Bacteroides thetaiotaomicron BT_3066, Peptidase M12B domain-containing protein

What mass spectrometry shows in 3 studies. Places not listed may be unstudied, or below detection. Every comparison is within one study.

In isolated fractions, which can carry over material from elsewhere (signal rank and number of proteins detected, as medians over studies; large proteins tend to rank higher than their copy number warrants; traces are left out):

cultured cells, outer membrane vesicles; #120 of 760 (1 study)
cultured cells, membranes; #420 of 3200 (1 study)

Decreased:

whole cells of Bacteroides thetaiotaomicron VPI-5482 | rokA (glucokinase) deletion vs wild type | 2.2× (n=5)
whole cells of Bacteroides thetaiotaomicron VPI-5482 | rokA deletion in ppGpp0 background vs ppGpp0 alone | 2.3× (n=6)